NP_001302733.1 splicing factor U2AF 65 kDa subunit, Sus scrofa

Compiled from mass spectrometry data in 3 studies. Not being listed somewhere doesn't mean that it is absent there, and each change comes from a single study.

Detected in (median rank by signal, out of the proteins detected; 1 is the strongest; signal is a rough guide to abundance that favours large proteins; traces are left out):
muscle satellite cells	rank 600 of 2700 (1 study)
skeletal muscle	rank 1000 of 1800 (2 studies, 920 to 1100)
heart	rank 1100 of 1700 (1 study)
skeletal muscle (thigh)	rank 1100 of 1700 (1 study)
skeletal muscle (upper arm)	rank 1100 of 1600 (1 study)

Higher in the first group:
DMD exon 52 deletion vs wild type, younger than 1 week, in skeletal muscle of domestic pigs: 1.5x (n=4)